# Cytoplasmic envelopment protein 3 (UL99), Human cytomegalovirus

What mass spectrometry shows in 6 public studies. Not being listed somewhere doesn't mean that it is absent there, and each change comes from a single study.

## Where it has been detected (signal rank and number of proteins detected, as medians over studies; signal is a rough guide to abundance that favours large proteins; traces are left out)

  HFFF-TERT fibroblasts (Homo sapiens with Human betaherpesvirus 5): rank 2100 of 7800 (1 study)
  HFFF2 cells (Homo sapiens with Human betaherpesvirus 5): rank 2400 of 6800 (1 study)
  fibroblasts (Homo sapiens with human cytomegalovirus): rank 2600 of 6600 (1 study)

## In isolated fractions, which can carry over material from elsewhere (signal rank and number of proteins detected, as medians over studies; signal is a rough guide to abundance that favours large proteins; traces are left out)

  fibroblasts, virions (human cytomegalovirus with Homo sapiens): rank 10 of 400 (1 study)
  virions (Human betaherpesvirus 5 with Homo sapiens): rank 100 of 2300 (2 studies, 36 to 160)